## CAR 18:1;DC

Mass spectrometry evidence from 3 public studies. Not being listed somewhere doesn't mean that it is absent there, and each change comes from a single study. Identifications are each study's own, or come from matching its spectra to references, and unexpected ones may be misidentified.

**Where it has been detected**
• blood plasma (Mus musculus)	2 studies
• blood plasma (Homo sapiens)	1 study
• blood serum (Homo sapiens)	1 study
• blood serum (Homo sapiens with Plasmodium falciparum)	1 study
• feces (Mus musculus)	1 study

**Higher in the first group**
• Plasmodium falciparum malaria vs before infection [serum of children]: 3.6x (n=99)

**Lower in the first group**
• night (ZT17) vs day (ZT5) in db/m mice [EDTA blood plasma of 10-month-old male db/m mice]: 2.2x (n=3)